== RecBCD enzyme subunit RecB (recB) in Escherichia coli ==

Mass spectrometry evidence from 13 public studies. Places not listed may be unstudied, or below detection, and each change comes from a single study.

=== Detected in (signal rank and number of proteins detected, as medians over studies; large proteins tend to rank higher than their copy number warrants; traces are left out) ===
• cultured cells (Escherichia coli with Escherichia virus T7)	no. 1300 of 2700 (1 study)
• cultured cells	no. 1200 of 2100 (10 studies, middle half 830 to 1500)

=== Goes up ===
• Escherichia coli K-12 MG1655 cells grown in Gutnick minimal medium and nitrogen-starved for 24 h | hfq deletion vs wild type | 1.6-fold (n=3)
• Escherichia coli ATCC 25922 grown to early stationary phase in Mueller-Hinton broth | nitroxoline-resistant mutant M10 vs wild type | 1.8-fold (n=4)
• Escherichia coli K-12 MG1655 cultures | 5x rnpA49 amplification vs rnpA49 parent, both at 30 C | 1.4-fold (n=2)

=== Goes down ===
• Escherichia coli K-12 MG1655 cells grown in Gutnick minimal medium and nitrogen-starved for 24 h | sdsR deletion vs wild type | 1.3-fold (n=3)